ICP4 (Major viral transcription factor ICP4) in Human herpesvirus 1 [P08392]

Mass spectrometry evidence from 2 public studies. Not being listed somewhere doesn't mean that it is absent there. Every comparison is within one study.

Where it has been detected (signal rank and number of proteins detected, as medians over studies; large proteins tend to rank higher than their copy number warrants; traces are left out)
- monocyte-derived mature dendritic cells (Homo sapiens with Human alphaherpesvirus 2) — no. 110 of 3900 (1 study)
- mature monocyte-derived dendritic cells (Homo sapiens with human herpesvirus 2) — no. 160 of 3800 (1 study)
- monocyte-derived mature dendritic cells (Homo sapiens with Human alphaherpesvirus 1) — no. 260 of 3900 (1 study)
- mature monocyte-derived dendritic cells (Homo sapiens with human herpesvirus 1) — no. 300 of 3800 (1 study)
- iPSC-derived neurons (Homo sapiens with Human alphaherpesvirus 1) — no. 1600 of 8400 (1 study)

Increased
- HSV-1 (MOI 0.1, 5 days) vs mock infection, in human iPSC-derived (KOLF2.1J) neurons differentiated for 21 days: 21x (n=3)
- HSV-1 (MOI 1, 5 days) vs mock infection, in human iPSC-derived (KOLF2.1J) neurons differentiated for 21 days: 25x (n=3)
- HSV-1 (MOI 5, 5 days) vs mock infection, in human iPSC-derived (KOLF2.1J) neurons differentiated for 21 days: 18x (n=3)